**Signal induced proliferation associated 1 like 1 (SIPA1L1), Bos taurus [A0A3Q1M3G5]**

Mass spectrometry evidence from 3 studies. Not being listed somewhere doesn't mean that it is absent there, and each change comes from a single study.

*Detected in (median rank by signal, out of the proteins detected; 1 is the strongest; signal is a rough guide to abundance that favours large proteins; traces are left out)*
* myoblasts [no. 700 of 4800 (1 study)]
* MDBK cells (Bos taurus with Caprine alphaherpesvirus 1) [no. 2100 of 3100 (1 study)]
* MDBK cells [no. 2100 of 3100 (1 study)]

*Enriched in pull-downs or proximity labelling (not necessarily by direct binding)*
* anti-alpha4s pull-down vs OX8 control antibody pull-down — immunoprecipitates from bovine testis — 3.3× (n=4)